# AGO1 – Argonaute RISC component 1, Sus scrofa [A0A8D0WLD6]

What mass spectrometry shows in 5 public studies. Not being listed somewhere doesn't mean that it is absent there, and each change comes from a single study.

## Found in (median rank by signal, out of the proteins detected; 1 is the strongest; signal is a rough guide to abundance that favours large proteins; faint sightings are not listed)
* stomach fundus	no. 760 of 2400 (1 study)
* lung upper lobe	no. 2000 of 2900 (1 study)
* lung lower lobe	no. 2100 of 3200 (1 study)
* liver	no. 3400 of 5600 (1 study)
* pancreas	no. 4200 of 6900 (1 study)
* pancreatic ductal organoids	no. 5100 of 8300 (1 study)